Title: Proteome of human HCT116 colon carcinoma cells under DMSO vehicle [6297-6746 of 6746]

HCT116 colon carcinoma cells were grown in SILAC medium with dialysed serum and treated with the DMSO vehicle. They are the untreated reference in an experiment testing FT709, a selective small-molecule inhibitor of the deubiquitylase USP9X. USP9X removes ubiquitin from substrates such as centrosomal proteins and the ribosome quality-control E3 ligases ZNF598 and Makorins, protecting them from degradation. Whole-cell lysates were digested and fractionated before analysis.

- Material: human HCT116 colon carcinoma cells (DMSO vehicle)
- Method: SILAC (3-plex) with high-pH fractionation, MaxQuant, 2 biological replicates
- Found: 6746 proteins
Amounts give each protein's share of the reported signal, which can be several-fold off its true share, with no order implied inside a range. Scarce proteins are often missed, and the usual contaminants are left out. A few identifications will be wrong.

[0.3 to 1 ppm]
- AADAT Kynurenine/alpha-aminoadipate aminotransferase, mitochondrial
- ABHD6 Monoacylglycerol lipase ABHD6
- ACOT8 Acyl-CoA thioesterase 8
- ADCY3 adenylate cyclase
- ADGRG1 Adhesion G protein-coupled receptor G1
- AHCYL2 Adenosylhomocysteinase 3
- AKAP10 A-kinase anchor protein 10, mitochondrial
- ALG12 Dol-P-Man:Man(7)GlcNAc(2)-PP-Dol alpha-1,6-mannosyltransferase
- AMMECR1 Nuclear protein AMMECR1
- AMMECR1L AMMECR1-like protein
- AMOTL1 Angiomotin-like protein 1
- ANKRD10 ANKRD10 protein
- ANKRD49 Ankyrin repeat domain-containing protein 49
- APEX2 DNA-(apurinic or apyrimidinic site) endonuclease 2
- ARG2 Arginase-2, mitochondrial
- ARHGAP21 Rho GTPase-activating protein 21
- ARHGAP32 Rho GTPase-activating protein 32
- ARHGAP45 Rho GTPase-activating protein 45
- ARHGEF40 Rho guanine nucleotide exchange factor 40
- ARID3A AT-rich interactive domain-containing protein 3A
- ASB1 Ankyrin repeat and SOCS box protein 1
- ASXL2 ASXL transcriptional regulator 2
- ATF6 Cyclic AMP-dependent transcription factor ATF-6 alpha
- ATP6V0D2 V-type proton ATPase subunit d 2
- ATRN Attractin
- B3GALT6 Beta-1,3-galactosyltransferase 6
- BLOC1S3 Biogenesis of lysosome-related organelles complex 1 subunit 3
- BOD1 Biorientation of chromosomes in cell division protein 1
- BRF1 Transcription factor IIIB 90 kDa subunit
- BRMS1L BRMS1 like transcriptional repressor
- BRPF3 Bromodomain and PHD finger-containing protein 3
- C13orf34 Protein aurora borealis
- C9orf40 Uncharacterized protein C9orf40
- CASTOR2 Cytosolic arginine sensor for mTORC1 subunit 2
- CCDC174 Coiled-coil domain-containing protein 174
- CCNE2 CCNE2 protein
- CCP110 Centriolar coiled-coil protein of 110 kDa
- CDIN1 CDAN1-interacting nuclease 1
- CDR2L Cerebellar degeneration-related protein 2-like
- CEP135 Centrosomal protein of 135 kDa
- CEP192 Centrosomal protein 192
- CHD5 Chromodomain-helicase-DNA-binding protein 5
- CHDH Choline dehydrogenase, mitochondrial
- CHST14 Carbohydrate sulfotransferase 14
- CHSY1 Chondroitin sulfate synthase 1
- CIAO3 Cytosolic iron-sulfur assembly component 3
- CIR1 Corepressor interacting with RBPJ 1
- CLCC1 Chloride channel CLIC-like protein 1
- CLDN7 Claudin
- COL6A1 Collagen alpha-1(VI) chain
- COL6A2 Collagen alpha-2(VI) chain
- COMMD7 COMM domain-containing protein 7
- COMTD1 Catechol O-methyltransferase domain-containing protein 1
- CRACD Capping protein inhibiting regulator of actin dynamics
- CRY2 Cryptochrome-2
- CRYL1 Lambda-crystallin homolog
- CSPP1 Centrosome and spindle pole-associated protein 1
- CTDSPL CTD small phosphatase-like protein
- CYP24A1 1,25-dihydroxyvitamin D(3) 24-hydroxylase, mitochondrial
- CYP4F11 Cytochrome P450 4F11
- DAAM1 Disheveled-associated activator of morphogenesis 1
- DAB2 Disabled homolog 2
- DBNDD1 Dysbindin domain-containing protein 1
- DCAF4 DDB1 and CUL4 associated factor 4
- DCP2 m7GpppN-mRNA hydrolase
- DIRAS1 GTP-binding protein Di-Ras1
- DNAL1 Dynein axonemal light chain 1
- DPAGT1 UDP-N-acetylglucosamine--dolichyl-phosphate N-acetylglucosaminephosphotransferase
- DUSP14 DUSP14 protein
- E2F6 Transcription factor E2F6
- EEF1AKMT2 EEF1A lysine methyltransferase 2
- EGR1 Early growth response protein 1
- ELF3 ETS-related transcription factor Elf-3
- ENPP1 Ectonucleotide pyrophosphatase/phosphodiesterase family member 1
- ENTPD6 nucleoside diphosphate phosphatase
- ENTR1 Endosome-associated-trafficking regulator 1
- EPC2 Enhancer of polycomb homolog 2
- ERAP1 Endoplasmic reticulum aminopeptidase 1
- ERCC8 DNA excision repair protein ERCC-8
- FAAH Fatty-acid amide hydrolase 1
- FAM171A2 Protein FAM171A2
- FAM204A Family with sequence similarity 204 member A
- FAM234B Protein FAM234B
- FAM89B Leucine repeat adapter protein 25
- FAM98C Protein FAM98C
- FASTKD3 FAST kinase domains 3
- FBXO18 F-box DNA helicase 1
- FEM1C Protein fem-1 homolog C
- FGF2 Fibroblast growth factor 2
- FKBP14 Peptidyl-prolyl cis-trans isomerase FKBP14
- FOXJ2 Forkhead box protein J2
- FOXP4 Forkhead box P4
- FPGT-TNNI3K Serine/threonine-protein kinase TNNI3K
- GJC1 Gap junction protein gamma 1
- GPBP1L1 Vasculin-like protein 1
- H2AX Histone H2AX
- H7C0C1 ATP synthase peripheral stalk subunit OSCP, mitochondrial
- HMGXB4 HMG domain-containing protein 4
- ICE1 Little elongation complex subunit 1
- ICE2 Little elongation complex subunit 2
- ING5 Inhibitor of growth protein 5
- IPO13 Importin-13
- ISG20 Interferon-stimulated gene 20 kDa protein
- ITPKC Inositol-trisphosphate 3-kinase C
- ITPR2 Inositol 1,4,5-trisphosphate-gated calcium channel ITPR2
- KANK1 KN motif and ankyrin repeat domain-containing protein 1
- KBTBD2 Kelch repeat and BTB domain-containing protein 2
- KDM6A
- KHNYN Protein KHNYN
- KIF5C Kinesin heavy chain isoform 5C
- KLHL18 Kelch-like protein 18
- KLHL21 Kelch-like protein 21
- KLHL8 Kelch-like protein 8
- KMT2D Histone-lysine N-methyltransferase 2D
- KMT5A N-lysine methyltransferase KMT5A
- L1CAM Neural cell adhesion molecule L1
- LAMB2 Laminin subunit beta-2
- LIMK1 LIM domain kinase 1
- LIPE Hormone-sensitive lipase
- LPIN1 Phosphatidate phosphatase LPIN1
- LZTS2 Leucine zipper putative tumor suppressor 2
- MACC1 Metastasis-associated in colon cancer protein 1
- MAD2L2 Mitotic spindle assembly checkpoint protein MAD2B
- MAN2B2 Alpha-mannosidase
- MAP1A Microtubule associated protein 1A
- MAP4K3 Mitogen-activated protein kinase kinase kinase kinase
- MAPKAP1 Target of rapamycin complex 2 subunit MAPKAP1
- MAPKAPK5 non-specific serine/threonine protein kinase
- MARVELD2 MARVEL domain-containing protein 2
- MBIP MAP3K12-binding inhibitory protein 1
- MCUB Calcium uniporter regulatory subunit MCUb, mitochondrial
- MED10 Mediator of RNA polymerase II transcription subunit 10
- MEST Mesoderm specific transcript
- METTL18 Histidine protein methyltransferase 1 homolog
- METTL26 Methyltransferase-like 26
- MGAT4B Alpha-1,3-mannosyl-glycoprotein 4-beta-N-acetylglucosaminyltransferase B
- MIER2 Mesoderm induction early response protein 2
- MIER3 Mesoderm induction early response protein 3
- MIGA2 Mitoguardin 2
- MLXIPL Carbohydrate-responsive element-binding protein
- MNT Max-binding protein MNT
- MOB3A MOB kinase activator 3A
- MON1A Vacuolar fusion protein MON1 homolog A
- MON1B Vacuolar fusion protein MON1 homolog
- MREG Melanoregulin
- MRNIP MRN complex-interacting protein
- MT-CYB Cytochrome b
- MTCL1 Microtubule cross-linking factor 1
- MUTYH Adenine DNA glycosylase
- MYO10 Myosin X
- NADSYN1 Glutamine-dependent NAD(+) synthetase
- NANP N-acylneuraminate-9-phosphatase
- NCOA4 Nuclear receptor coactivator 4
- NDUFAF5 Arginine-hydroxylase NDUFAF5, mitochondrial
- NFATC1 Nuclear factor of activated T cells 1
- NGLY1 Peptide-N(4)-(N-acetyl-beta-glucosaminyl)asparagine amidase
- NKAPD1 Uncharacterized protein NKAPD1
- NLRP7 NLR family pyrin domain containing 7
- NPEPL1 Probable aminopeptidase NPEPL1
- NPHP4 Nephrocystin-4
- NR2C2 Nuclear receptor subfamily 2 group C member 2
- NSD1 Histone-lysine N-methyltransferase, H3 lysine-36 specific
- NSUN3 tRNA (cytosine(34)-C(5))-methyltransferase, mitochondrial
- OGFOD2 2-oxoglutarate and iron dependent oxygenase domain containing 2
- OMA1 Metalloendopeptidase OMA1, mitochondrial
- PAXIP1 PAX-interacting protein 1
- PCGF2 Polycomb group ring finger 2
- PGPEP1 Pyroglutamyl-peptidase I
- PGS1 CDP-diacylglycerol--glycerol-3-phosphate 3-phosphatidyltransferase, mitochondrial
- PIAS2 E3 SUMO-protein ligase PIAS2
- PIBF1 Progesterone-induced-blocking factor 1
- PIKFYVE 1-phosphatidylinositol 3-phosphate 5-kinase
- PITPNM1 Membrane-associated phosphatidylinositol transfer protein 1
- PLCD1 1-phosphatidylinositol 4,5-bisphosphate phosphodiesterase delta-1
- PLEKHH3 Pleckstrin homology domain-containing family H member 3
- PLIN2 Perilipin-2
- PMM1 Phosphomannomutase 1
- PPP1R16A Protein phosphatase 1 regulatory subunit 16A
- PPP1R35 Protein phosphatase 1 regulatory subunit 35
- PPP1R9A Neurabin-1
- PRELID3B PRELI domain containing 3B
- PRMT9 Protein arginine N-methyltransferase 9
- PTBP2 Polypyrimidine tract-binding protein 2
- PTCD2 Pentatricopeptide repeat-containing protein 2, mitochondrial
- PTPRS Receptor-type tyrosine-protein phosphatase S
- PUS7L Pseudouridylate synthase PUS7L
- RAB17 Ras-related protein Rab-17
- RAB3IL1 Guanine nucleotide exchange factor for Rab-3A
- RAB3IP Rab-3A-interacting protein
- RABL2A RAB, member of RAS oncogene family like 2A
- RAPGEF1 Rap guanine nucleotide exchange factor 1
- RAPGEF2 Rap guanine nucleotide exchange factor 2
- RCCD1 RCC1 domain-containing protein 1
- RCOR2 REST corepressor 2
- RGP1 RAB6A-GEF complex partner protein 2
- RNF123 Ring finger protein 123
- RNF13 E3 ubiquitin-protein ligase RNF13
- RNF31 Ring finger protein 31
- RSPRY1 RING finger and SPRY domain-containing protein 1
- RTEL1-TNFRSF6B
- RUFY3 Protein RUFY3
- RUNX3 Runt-related transcription factor 3
- RUSC1 RUN and SH3 domain containing 1
- SART3
- SCAI Protein SCAI
- SCAP Sterol regulatory element-binding protein cleavage-activating protein
- SECISBP2 SECIS binding protein 2
- SECISBP2L Selenocysteine insertion sequence-binding protein 2-like
- SEMA3C Semaphorin-3C
- SEMA4D Semaphorin 4D
- SENP5 Sentrin-specific protease 5
- SEPSECS O-phosphoseryl-tRNA(Sec) selenium transferase
- SERPINE1 Plasminogen activator inhibitor 1
- SETD5 Histone-lysine N-methyltransferase SETD5
- SFXN2 Sideroflexin-2
- SH3BP5L SH3 domain-binding protein 5-like
- SHROOM2 Protein Shroom2
- SIRT2 NAD-dependent protein deacetylase sirtuin-2
- SLC16A10 Monocarboxylate transporter 10
- SLC1A4 Neutral amino acid transporter A
- SLC27A3 long-chain-fatty-acid--CoA ligase
- SLC30A6 Solute carrier family 30 (Zinc transporter), member 6, isoform CRA_b
- SMIM13 Small integral membrane protein 13
- SNAPC1 snRNA-activating protein complex subunit 1
- SNAPC4 snRNA-activating protein complex subunit 4
- SNX14 Sorting nexin-14
- SNX16 Sorting nexin-16
- SPIRE1 Protein spire homolog 1
- SPSB3 SPRY domain-containing SOCS box protein 3
- SREBF1 Sterol regulatory element-binding protein 1
- ST7 Suppressor of tumorigenicity 7 protein
- STARD3 StAR-related lipid transfer protein 3
- STEAP1 STEAP1 protein
- STK33 Serine/threonine kinase 33
- SYTL1 Synaptotagmin-like protein 1
- SYTL3 Synaptotagmin-like protein 3
- TCP11L1 T-complex protein 11-like protein 1
- TDRD7 Tudor domain-containing protein 7
- TECPR2 Tectonin beta-propeller repeat-containing protein 2
- TGFB1 Transforming growth factor beta-1 proprotein
- TGFBRAP1 Transforming growth factor-beta receptor-associated protein 1
- THEMIS2 Thymocyte selection associated family member 2
- TLN2 Talin-2
- TMEM14C Transmembrane protein 14C
- TMEM177 Transmembrane protein 177
- TMEM186 Transmembrane protein 186
- TMEM223 Transmembrane protein 223
- TMEM59 Transmembrane protein 59
- TMEM87B Transmembrane protein 87B
- TNRC18 Trinucleotide repeat-containing gene 18 protein
- TOR3A Torsin-3A
- TPST1 Protein-tyrosine sulfotransferase 1
- TRERF1 Breast cancer anti-estrogen resistance 2
- TRIM3 Tripartite motif-containing protein 3
- TTC12 Tetratricopeptide repeat protein 12
- TTC14 Tetratricopeptide repeat protein 14
- TTC21B Tetratricopeptide repeat protein 21B
- TTC39C Tetratricopeptide repeat protein 39C
- TUBD1 Tubulin delta chain
- TUBGCP5 Gamma-tubulin complex component 5
- UBASH3B Ubiquitin-associated and SH3 domain-containing protein B
- UGGT2 UDP-glucose:glycoprotein glucosyltransferase 2
- USB1 U6 snRNA phosphodiesterase 1
- USP28 Ubiquitin carboxyl-terminal hydrolase 28
- USP43 ubiquitinyl hydrolase 1
- V9GYY5 Nucleolar protein 12
- VHL von Hippel-Lindau disease tumor suppressor
- VPS8 Vacuolar protein sorting-associated protein 8 homolog
- VWDE von Willebrand factor D and EGF domain-containing protein
- WDFY3 WD repeat and FYVE domain-containing protein 3
- WDR91 WD repeat-containing protein 91
- WWP1 NEDD4-like E3 ubiquitin-protein ligase WWP1
- WWTR1 WW domain-containing transcription regulator protein 1
- XPR1 Solute carrier family 53 member 1
- XYLB Xylulose kinase
- YIPF1
- ZBED1 E3 SUMO-protein ligase ZBED1
- ZBTB33 Transcriptional regulator Kaiso
- ZC3H3 Zinc finger CCCH domain-containing protein 3
- ZCCHC17 Nucleolar protein of 40 kDa
- ZFAND2B AN1-type zinc finger protein 2B
- ZHX1 Zinc fingers and homeoboxes protein 1
- ZIC2 Zinc finger protein ZIC 2
- ZMYND11 Zinc finger MYND-type containing 11
- ZNF100 Zinc finger protein 100
- ZNF22 Zinc finger protein 22
- ZNF280D Zinc finger protein 280D
- ZNF292 Zinc finger protein 292
- ZNF460 Zinc finger protein 460
- ZNF480 Zinc finger protein 480
- ZNF507 Zinc finger protein 507
- ZNF516 Zinc finger protein 516
- ZNF581 Zinc finger protein 581
- ZNF7 Zinc finger protein 7
- ZNRF1 RING-type E3 ubiquitin transferase
- ZNRF2 E3 ubiquitin-protein ligase ZNRF2

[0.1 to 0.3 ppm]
- ABHD5 1-acylglycerol-3-phosphate O-acyltransferase ABHD5
- ACAD8 Isobutyryl-CoA dehydrogenase, mitochondrial
- AGTPBP1 Cytosolic carboxypeptidase 1
- ANKRD16 Ankyrin repeat domain-containing protein 16
- ARFGEF3 Brefeldin A-inhibited guanine nucleotide-exchange protein 3
- ASPM Abnormal spindle-like microcephaly-associated protein
- ATP11C Phospholipid-transporting ATPase IG
- BRCA1 Breast cancer type 1 susceptibility protein
- C2CD2L Phospholipid transfer protein C2CD2L
- C7orf43
- C9orf126 C9orf126 protein
- CENPS Centromere protein S
- CERS5 Ceramide synthase 5
- CIC Protein capicua homolog
- CLOCK Circadian locomoter output cycles protein kaput
- CORO2A Coronin-2A
- DAP Death-associated protein 1
- DENND11 DENN domain-containing protein 11
- DENND2D DENN domain-containing protein 2D
- DEPDC5 GATOR1 complex protein DEPDC5
- DGKQ Diacylglycerol kinase
- DGKZ Diacylglycerol kinase zeta
- DHRS11 Dehydrogenase/reductase SDR family member 11
- DONSON DNA replication fork stabilization factor DONSON
- DUSP5 Dual specificity protein phosphatase 5
- ENTPD5 nucleoside diphosphate phosphatase
- EPC1 Enhancer of polycomb homolog 1
- ERCC4 DNA repair endonuclease XPF
- ERCC6 DNA excision repair protein ERCC-6
- ESAM Endothelial cell-selective adhesion molecule
- FAM110C Protein FAM110C
- FBXO46 F-box only protein 46
- FOXRED2 FAD-dependent oxidoreductase domain-containing protein 2
- GALNT10 Polypeptide N-acetylgalactosaminyltransferase 10
- GFPT2 Glutamine--fructose-6-phosphate aminotransferase [isomerizing] 2
- GRAMD2B GRAM domain containing 2B
- GRB10 Growth factor receptor-bound protein 10
- HEATR5A HEAT repeat-containing protein 5A
- HSPA2 Heat shock-related 70 kDa protein 2
- HUS1 Checkpoint protein HUS1
- IFIH1 Interferon-induced helicase C domain-containing protein 1
- IFT122 Intraflagellar transport protein 122 homolog
- IFT52 Intraflagellar transport protein 52 homolog
- IKBKB Inhibitor of nuclear factor kappa-B kinase subunit beta
- IL27RA Interleukin-27 receptor subunit alpha
- INPP4B Inositol polyphosphate-4-phosphatase type II B
- IQSEC2 IQ motif and SEC7 domain-containing protein 2
- ITM2B Integral membrane protein 2B
- JAK1 Tyrosine-protein kinase JAK1
- KCNK1 Potassium channel subfamily K member 1
- KDM5B Lysine-specific demethylase 5B
- KIAA1191 Putative monooxygenase p33MONOX
- KIFC3 Kinesin-like protein
- LCMT2 tRNA wybutosine-synthesizing protein 4
- LPAR2 Lysophosphatidic acid receptor 2
- LPIN3 Phosphatidate phosphatase LPIN3
- MAP3K6 Mitogen-activated protein kinase kinase kinase 6
- MARCHF7 E3 ubiquitin-protein ligase MARCHF7
- MCM8 DNA helicase MCM8
- MFGE8
- MICAL2 [F-actin]-monooxygenase MICAL2
- MICOS10 MICOS complex subunit MIC10
- MTMR10 Myotubularin-related protein 10
- N4BP2L2 NEDD4 binding protein 2 like 2
- NAT9 N-acetyltransferase 9
- NDFIP1 NEDD4 family-interacting protein 1
- NEBL Nebulette
- NEK1 Serine/threonine-protein kinase Nek1
- NET1 Neuroepithelial cell-transforming gene 1 protein
- NLRX1 NLR family member X1
- ODF2 Outer dense fiber protein 2
- OGDHL 2-oxoglutarate dehydrogenase-like, mitochondrial
- OSCP1 Organic solute carrier partner 1
- PANK1 Pantothenate kinase 1
- PDE4B 3',5'-cyclic-AMP phosphodiesterase 4B
- PDE4DIP Myomegalin
- PER1 Period circadian regulator 1
- PEX26 Peroxisome assembly protein 26
- PHAF1 Phagosome assembly factor 1
- PHF21A PHD finger protein 21A
- PLAU Urokinase-type plasminogen activator
- PPP1R13B Apoptosis-stimulating of p53 protein 1
- PRR14 Proline-rich protein 14
- PRUNE1 Exopolyphosphatase PRUNE1
- PYURF Protein preY, mitochondrial
- RC3H2 Roquin-2
- RETREG1 Reticulophagy regulator 1
- REX1BD Required for excision 1-B domain-containing protein
- RFLNB Refilin-B
- RGL3 Ral guanine nucleotide dissociation stimulator-like 3
- RNF4 E3 ubiquitin-protein ligase RNF4
- RUFY2 RUN and FYVE domain-containing protein 2
- RUNX1 Runt-related transcription factor
- SCNM1 Sodium channel modifier 1
- SCRN2 Secernin-2
- SHANK2
- SIK2 Serine/threonine-protein kinase SIK2
- SLC16A7 Monocarboxylate transporter 2
- SLC25A17 Peroxisomal membrane protein PMP34
- SLC37A3 Sugar phosphate exchanger 3
- SLC9A7 Sodium/hydrogen exchanger 7
- SNRK SNF-related serine/threonine-protein kinase
- SNX10 Sorting nexin 10
- SPG11 Spatacsin
- SPRED2 Sprouty related EVH1 domain containing 2
- SREBF2 Sterol regulatory element-binding protein 2
- STIL SCL-interrupting locus protein
- STRIP2 Striatin-interacting protein 2
- SUPT3H Transcription initiation protein SPT3 homolog
- SYNE4 Nesprin-4
- SYT7 Synaptotagmin-7
- TAF1A TATA box-binding protein-associated factor RNA polymerase I subunit A
- TBC1D2B TBC1 domain family member 2B
- TFCP2L1 Transcription factor CP2-like protein 1
- TLCD4 TLC domain-containing protein 4
- TNS3 Tensin-3
- TRAPPC12 Trafficking protein particle complex subunit 12
- TRDMT1 tRNA (cytosine(38)-C(5))-methyltransferase
- TRIM13 E3 ubiquitin-protein ligase TRIM13
- TRIM2 Tripartite motif-containing protein 2
- TRPM4 Transient receptor potential cation channel subfamily M member 4
- TTLL4 Tubulin tyrosine ligase like 4
- VCPKMT Protein N-lysine methyltransferase METTL21D
- WDR13 WD repeat-containing protein 13
- WDR20 WD repeat domain 20
- WWC1 WW and C2 domain containing 1
- ZNF277 Zinc finger protein 277
- ZNF3 Zinc finger protein 3
- ZNF417 Zinc finger protein 417
- ZZZ3 ZZ-type zinc finger-containing protein 3

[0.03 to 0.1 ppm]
- CHD6 Chromodomain-helicase-DNA-binding protein 6
- COQ10B Coenzyme Q-binding protein COQ10 homolog B, mitochondrial
- CRADD Death domain-containing protein CRADD
- DENND6A Protein DENND6A
- ERVMER34-1 Endogenous retroviral envelope protein HEMO
- FAM200C Protein FAM200C
- FKBP7 Peptidyl-prolyl cis-trans isomerase FKBP7
- GDPGP1 GDP-D-glucose phosphorylase 1
- GP1BA Platelet glycoprotein Ib alpha chain
- IPPK Inositol-pentakisphosphate 2-kinase
- JCAD Junctional cadherin 5-associated protein
- KIRREL1 Kin of IRRE-like protein 1
- LRRC14 Leucine-rich repeat-containing protein 14
- NDUFB2 NADH dehydrogenase [ubiquinone] 1 beta subcomplex subunit 2, mitochondrial
- ONECUT3 One cut domain family member 3
- OVOL1 Ovo-like 1(Drosophila)
- PLP2 Proteolipid protein 2
- SLC35B1 Solute carrier family 35 member B1
- SOS1 SOS Ras/Rac guanine nucleotide exchange factor 1
- SPPL2B Signal peptide peptidase-like 2B
- TOB2 Protein Tob2
- ZFPM1 Zinc finger protein ZFPM1
- ZNF627 Zinc finger protein 627

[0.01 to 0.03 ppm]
- CLCN5 H(+)/Cl(-) exchange transporter 5